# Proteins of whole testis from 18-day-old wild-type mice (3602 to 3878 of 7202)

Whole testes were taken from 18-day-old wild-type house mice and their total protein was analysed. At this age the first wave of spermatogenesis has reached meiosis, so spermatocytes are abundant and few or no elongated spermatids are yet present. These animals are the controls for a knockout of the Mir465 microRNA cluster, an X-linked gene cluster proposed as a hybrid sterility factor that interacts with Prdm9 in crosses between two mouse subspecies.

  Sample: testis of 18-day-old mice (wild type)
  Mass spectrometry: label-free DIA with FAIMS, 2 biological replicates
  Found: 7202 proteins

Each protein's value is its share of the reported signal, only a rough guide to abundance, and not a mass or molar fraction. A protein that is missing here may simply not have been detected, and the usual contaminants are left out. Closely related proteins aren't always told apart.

Gene	Protein name	Share (ppm)
Dmrta1	Doublesex- and mab-3-related transcription factor A1	26
Sdhaf2	Succinate dehydrogenase assembly factor 2, mitochondrial	26
Rsrc2	Arginine/serine-rich coiled-coil protein 2	26
Pdgfra	Platelet-derived growth factor receptor alpha	26
Phf2	Lysine-specific demethylase PHF2	26
Tbc1d4	TBC1 domain family member 4	26
Btf3	Transcription factor BTF3	26
Wasf1	Actin-binding protein WASF1	26
Pxmp2	Peroxisomal membrane protein 2	26
Itsn2	Intersectin-2	26
As3mt	Arsenite methyltransferase	26
Naxe	NAD(P)H-hydrate epimerase	26
Fsd1l	FSD1-like protein	26
Adad1	Adenosine deaminase domain-containing protein 1	26
Cog4	Conserved oligomeric Golgi complex subunit 4	26
Rap1a	Ras-related protein Rap-1A	26
Sgf29	SAGA-associated factor 29	26
Amh	Muellerian-inhibiting factor	26
Haus7	HAUS augmin-like complex subunit 7	26
Chpt1	Cholinephosphotransferase 1	26
Ears2	Nondiscriminating glutamyl-tRNA synthetase EARS2, mitochondrial	26
Washc1	WASH complex subunit 1	26
Itpk1	Inositol-tetrakisphosphate 1-kinase	26
Lpin2	Phosphatidate phosphatase LPIN2	26
Slc27a4	Long-chain fatty acid transport protein 4	26
Phactr4	Phosphatase and actin regulator 4	26
Echdc1	Ethylmalonyl-CoA decarboxylase	26
Synj1	Synaptojanin-1	26
Clasp1	CLIP-associating protein 1	26
Pomgnt2	Protein O-linked-mannose beta-1,4-N-acetylglucosaminyltransferase 2	26
Pfdn5	Prefoldin subunit 5	26
Mrpl44	Large ribosomal subunit protein mL44	26
Boll	Protein boule-like	26
Mmtag2	Multiple myeloma tumor-associated protein 2 homolog	26
Sqor	Sulfide:quinone oxidoreductase, mitochondrial	26
Ctdp1	RNA polymerase II subunit A C-terminal domain phosphatase	26
Irf2bpl	Probable E3 ubiquitin-protein ligase IRF2BPL	26
Mrpl38	Large ribosomal subunit protein mL38	26
Ralgapa1	Ral GTPase-activating protein subunit alpha-1	26
Arl6	ADP-ribosylation factor-like protein 6	26
Kidins220	Kinase D-interacting substrate 220	26
Pik3r2	Phosphatidylinositol 3-kinase regulatory subunit beta	26
Amfr	E3 ubiquitin-protein ligase AMFR	26
Map2k3	Dual specificity mitogen-activated protein kinase kinase 3	26
Leo1	RNA polymerase-associated protein LEO1	26
Mtrf1l	Peptide chain release factor 1-like, mitochondrial	26
Fntb	Protein farnesyltransferase subunit beta	26
Ei24	Etoposide-induced protein 2.4	26
Dnttip2	Deoxynucleotidyltransferase terminal-interacting protein 2	26
Bcap31	B-cell receptor-associated protein 31	26
Yap1	Transcriptional coactivator YAP1	26
Man2c1	Alpha-mannosidase 2C1	26
Caskin1	Caskin-1	26
Nek1	Serine/threonine-protein kinase Nek1	26
P3h1	Prolyl 3-hydroxylase 1	26
Hspa13	Heat shock 70 kDa protein 13	26
Dmrtb1	Doublesex- and mab-3-related transcription factor B1	26
Man2b2	Epididymis-specific alpha-mannosidase	26
Rxrb	Retinoic acid receptor RXR-beta	26
Rexo2	Oligoribonuclease, mitochondrial	25
Sord	Sorbitol dehydrogenase	25
Shcbp1l	Testicular spindle-associated protein SHCBP1L	25
Yars2	Tyrosine--tRNA ligase, mitochondrial	25
Tex19.2	Testis-expressed protein 19.2	25
Smarcd2	SWI/SNF-related matrix-associated actin-dependent regulator of chromatin subfamily D member 2	25
Rpp30	Ribonuclease P protein subunit p30	25
Abcg2	Broad substrate specificity ATP-binding cassette transporter ABCG2	25
Amacr	Alpha-methylacyl-CoA racemase	25
Dhdh	Trans-1,2-dihydrobenzene-1,2-diol dehydrogenase	25
Rraga	Ras-related GTP-binding protein A	25
Afm	Afamin	25
Dctn4	Dynactin subunit 4	25
Rabep1	Rab GTPase-binding effector protein 1	25
Mfn1	Mitofusin-1	25
Egln1	Egl nine homolog 1	25
Tubgcp4	Gamma-tubulin complex component 4	25
Vamp4	Vesicle-associated membrane protein 4	25
Ttc27	Tetratricopeptide repeat protein 27	25
Pcif1	mRNA (2'-O-methyladenosine-N(6)-)-methyltransferase	25
Ppfia1	Ppfia1 protein	25
Tagln2	Transgelin-2	25
Clec3b	Tetranectin	25
Camk2d	Calcium/calmodulin-dependent protein kinase type II subunit delta	25
Adnp	Activity-dependent neuroprotector homeobox protein	25
Rmnd1	Required for meiotic nuclear division protein 1 homolog	25
Cul7	Cullin-7	25
Exd2	Exonuclease 3'-5' domain-containing protein 2	25
Helz	Probable helicase with zinc finger domain	25
Akt1s1	Proline-rich AKT1 substrate 1	25
Coro2a	Coronin-2A	25
Ndufaf1	Complex I intermediate-associated protein 30, mitochondrial	25
Bclaf3	BCLAF1 and THRAP3 family member 3	25
Cuta	Protein CutA	25
Erc1	ELKS/Rab6-interacting/CAST family member 1	25
Dpm3	Dolichol-phosphate mannosyltransferase subunit 3	25
Med23	Mediator of RNA polymerase II transcription subunit 23	25
Fbxo38	F-box only protein 38	25
Esyt3	Extended synaptotagmin-3	25
Bod1l	Biorientation of chromosomes in cell division protein 1-like 1	25
Rb1cc1	RB1-inducible coiled-coil protein 1	25
Morf4l2	Mortality factor 4-like protein 2	25
Tbc1d8	TBC1 domain family member 8	25
Aven	Cell death regulator Aven	25
Hmgn5	High mobility group nucleosome-binding domain-containing protein 5	25
Tars3	Threonine--tRNA ligase 2, cytoplasmic	25
Pin4	Peptidyl-prolyl cis-trans isomerase NIMA-interacting 4	25
Rab20	Ras-related protein Rab-20	25
Fam20b	Glycosaminoglycan xylosylkinase	25
Derl1	Derlin-1	25
Spag7	Sperm-associated antigen 7	25
Scamp3	Secretory carrier-associated membrane protein 3	25
Pvr	Poliovirus receptor	25
Tcf25	Ribosome quality control complex subunit TCF25	25
Serpina3m	Serine protease inhibitor A3M	25
Mark2	Serine/threonine-protein kinase MARK2	25
Gusb	Beta-glucuronidase	25
Cygb	Cytoglobin	25
Tsr1	Pre-rRNA-processing protein TSR1 homolog	25
Gtf3c5	General transcription factor 3C polypeptide 5	25
Bri3bp	BRI3-binding protein	25
Polr3b	DNA-directed RNA polymerase III subunit RPC2	25
Ints15	Integrator complex subunit 15	25
Abcb6	ATP-binding cassette sub-family B member 6	25
Phactr2	Phosphatase and actin regulator	25
Stk17b	Serine/threonine-protein kinase 17B	25
Tpbgl	Trophoblast glycoprotein-like	25
Rsf1	Remodeling and spacing factor 1	25
Myh14	Myosin-14	25
Plcb4	1-phosphatidylinositol 4,5-bisphosphate phosphodiesterase	25
Tnks1bp1	182 kDa tankyrase-1-binding protein	25
Ntmt1	N-terminal Xaa-Pro-Lys N-methyltransferase 1	25
Prkrip1	PRKR-interacting protein 1	25
Gpn3	GPN-loop GTPase 3	25
Rbp4	Retinol-binding protein 4	25
Sgpp1	Sphingosine-1-phosphate phosphatase 1	25
Ces2g	Carboxylic ester hydrolase	25
Itpkb	Kinase	25
Dvl2	Segment polarity protein dishevelled homolog DVL-2	25
Psmb8	Proteasome subunit beta type-8	24
Ecsit	Evolutionarily conserved signaling intermediate in Toll pathway, mitochondrial	24
Prim1	DNA primase small subunit	24
Inpp5f	Phosphatidylinositide phosphatase SAC2	24
Cldn11	Claudin-11	24
Vwa1	von Willebrand factor A domain-containing protein 1	24
Spin1	Spindlin-1	24
Atg2b	Autophagy-related protein 2 homolog B	24
Sos1	Son of sevenless homolog 1	24
Slc26a2	Sulfate transporter	24
Btd	Biotinidase	24
Cfap300	Cilia- and flagella-associated protein 300	24
Pnkd	Probable thioesterase PNKD	24
Itih1	Inter-alpha-trypsin inhibitor heavy chain H1	24
Arfgap3	ADP-ribosylation factor GTPase-activating protein 3	24
Ercc3	General transcription and DNA repair factor IIH helicase/translocase subunit XPB	24
Piwil1	Piwi-like protein 1	24
Opa3	Optic atrophy 3 protein homolog	24
Tmem126a	Transmembrane protein 126A	24
Wdr35	WD repeat-containing protein 35	24
Thg1l	Probable tRNA(His) guanylyltransferase	24
Pgs1	CDP-diacylglycerol--glycerol-3-phosphate 3-phosphatidyltransferase, mitochondrial	24
Abcd2	ATP-binding cassette sub-family D member 2	24
Pxdn	Peroxidasin homolog	24
Nlrp4e	NACHT, LRR and PYD domains-containing protein 4E	24
Ncoa2	Nuclear receptor coactivator 2	24
Rab40c	Ras-related protein Rab-40C	24
Ythdf2	YTH domain-containing family protein 2	24
Kifap3	Kinesin-associated protein 3	24
Kdm2a	Lysine-specific demethylase 2A	24
Dido1	Death-inducer obliterator 1	24
Smug1	Single-strand selective monofunctional uracil DNA glycosylase	24
Gnai1	Guanine nucleotide-binding protein G(i) subunit alpha-1	24
Mlycd	Malonyl-CoA decarboxylase, mitochondrial	24
Slc41a2	Solute carrier family 41 member 2	24
Klc4	Kinesin light chain 4	24
Dock6	Dedicator of cytokinesis protein 6	24
Stag2	Cohesin subunit SA-2	24
Rps24	Small ribosomal subunit protein eS24	24
Bloc1s1	Biogenesis of lysosome-related organelles complex 1 subunit 1	24
Arhgef12	Rho guanine nucleotide exchange factor 12	24
Gga1	ADP-ribosylation factor-binding protein GGA1	24
Ipo8	Importin-8	24
Nosip	Nitric oxide synthase-interacting protein	24
Cyp2d22	Cytochrome P450	24
Aktip	AKT-interacting protein	24
Gins3	DNA replication complex GINS protein PSF3	24
Imp4	U3 small nucleolar ribonucleoprotein protein IMP4	24
Tmem9b	Transmembrane protein 9B	24
Mcat	Malonyl-CoA-acyl carrier protein transacylase, mitochondrial	24
Cul4a	Cullin-4A	24
Gdpgp1	GDP-D-glucose phosphorylase 1	24
Nherf1	Na(+)/H(+) exchange regulatory cofactor NHE-RF1	24
Dnm1	Dynamin-1	24
Casp2	Caspase-2	24
Ppp6r2	Serine/threonine-protein phosphatase 6 regulatory subunit 2	24
Peg10	Retrotransposon-derived protein PEG10	24
Prkaa1	5'-AMP-activated protein kinase catalytic subunit alpha-1	24
Fyco1	FYVE and coiled-coil domain-containing protein 1	24
Mtco1	Cytochrome c oxidase subunit 1	24
Pip4k2b	Phosphatidylinositol 5-phosphate 4-kinase type-2 beta	24
Aatf	Protein AATF	24
Mapre3	Microtubule-associated protein RP/EB family member 3	24
Mtif2	Translation initiation factor IF-2, mitochondrial	24
Eif2d	Eukaryotic translation initiation factor 2D	24
Katna1	Katanin p60 ATPase-containing subunit A1	24
Epb41l5	Band 4.1-like protein 5	24
Isy1	Pre-mRNA-splicing factor ISY1 homolog	24
Rrp1b	Ribosomal RNA processing protein 1 homolog B	24
Sptbn2	Spectrin beta chain	24
Dcun1d1	DCN1-like protein 1	24
Xpnpep3	Xaa-Pro aminopeptidase 3	24
Syvn1	E3 ubiquitin-protein ligase synoviolin	24
Sf3b5	Splicing factor 3B subunit 5	24
Vamp7	Vesicle-associated membrane protein 7	24
Mtmr9	Myotubularin-related protein 9	24
Cryzl2	Quinone oxidoreductase-like protein 2	24
Dnaaf10	Dynein axonemal assembly factor 10	23
Alg11	GDP-Man:Man(3)GlcNAc(2)-PP-Dol alpha-1,2-mannosyltransferase	23
Aprt	Adenine phosphoribosyltransferase	23
Vamp8	Vesicle-associated membrane protein 8	23
Igf2bp1	Insulin-like growth factor 2 mRNA-binding protein 1	23
Herc1	HECT and RLD domain containing E3 ubiquitin protein ligase family member 1	23
Coq4	Ubiquinone biosynthesis protein COQ4 homolog, mitochondrial	23
Tsc1	Hamartin	23
Gatad2b	Transcriptional repressor p66-beta	23
Rabl6	Rab-like protein 6	23
Acyp2	Acylphosphatase-2	23
Timm9	Mitochondrial import inner membrane translocase subunit Tim9	23
Syf2	Pre-mRNA-splicing factor SYF2	23
Taf2	Transcription initiation factor TFIID subunit 2	23
Nmes1	Normal mucosa of esophagus-specific gene 1 protein	23
Prpf39	Pre-mRNA-processing factor 39	23
Abitram	Protein Abitram	23
Casp8	Caspase-8	23
Abcb8	Mitochondrial potassium channel ATP-binding subunit	23
Bltp2	Bridge-like lipid transfer protein family member 2	23
Zmym2	Zinc finger MYM-type protein 2	23
Pnpla8	Calcium-independent phospholipase A2-gamma	23
Wdr81	WD repeat-containing protein 81	23
Slc39a7	Zinc transporter SLC39A7	23
Tprkb	EKC/KEOPS complex subunit Tprkb	23
Dmac2l	ATP synthase subunit s, mitochondrial	23
L2hgdh	L-2-hydroxyglutarate dehydrogenase, mitochondrial	23
Crocc	Rootletin	23
Esf1	ESF1 homolog	23
Fcgrt	IgG receptor FcRn large subunit p51	23
Ift81	Intraflagellar transport protein 81 homolog	23
Nacc1	Nucleus accumbens-associated protein 1	23
Pttg1ip	Pituitary tumor-transforming gene 1 protein-interacting protein	23
Rbsn	Rabenosyn-5	23
Pask	PAS domain-containing serine/threonine-protein kinase	23
Slc4a7	Sodium bicarbonate cotransporter 3	23
Ttc19	Tetratricopeptide repeat protein 19, mitochondrial	23
Tm9sf1	Transmembrane 9 superfamily member 1	23
Arhgap5	Rho GTPase-activating protein 5	23
Slc9a6	Sodium/hydrogen exchanger 6	23
Tsc2	Tuberin	23
Dazap1	DAZ-associated protein 1	23
Cnpy3	Protein canopy homolog 3	23
Gorasp2	Golgi reassembly-stacking protein 2	23
Xlr4b	X-linked lymphocyte regulated gene 4	23
Yrdc	Threonylcarbamoyl-AMP synthase	23
Ctu2	Cytoplasmic tRNA 2-thiolation protein 2	23
Rock1	Rho-associated protein kinase 1	23
Dohh	Deoxyhypusine hydroxylase	23
Uqcc1	Ubiquinol-cytochrome c reductase complex assembly factor 1	23
Ece1	Endothelin-converting enzyme 1	23
Bsdc1	BSD domain-containing protein 1	23
Emd	Emerin	23
Slc25a51	Mitochondrial nicotinamide adenine dinucleotide transporter SLC25A51	23
Sars2	Serine--tRNA ligase, mitochondrial	23
Braf	Serine/threonine-protein kinase B-raf	23
Chmp1b2	Charged multivesicular body protein 1B2	23
Pdzd11	PDZ domain-containing protein 11	23
Dctpp1	dCTP pyrophosphatase 1	23
Jup	Junction plakoglobin	23
Lxn	Latexin	23
Coq7	NADPH-dependent 3-demethoxyubiquinone 3-hydroxylase, mitochondrial	23